## Bacillus subtilis gntP (Gluconate permease)

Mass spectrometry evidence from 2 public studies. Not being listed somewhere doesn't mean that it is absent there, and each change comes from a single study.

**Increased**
15 min at 54 °C vs before heat shock, ymcA deletion [Bacillus subtilis cultures grown in LB medium at 37 °C]: 3.4-fold (n=3)
30 min at 54 °C vs before heat shock, ymcA deletion [Bacillus subtilis cultures grown in LB medium at 37 °C]: 2.8-fold (n=3)
60 min at 54 °C vs before heat shock, ymcA deletion [Bacillus subtilis cultures grown in LB medium at 37 °C]: 2.1-fold (n=3)

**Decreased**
subtilin-induced IsaA production (2 h) vs non-induced [crude membrane fraction of Bacillus subtilis 168 carrying pRAG3::isaA grown in LB medium]: quantified only in non-induced (n=3)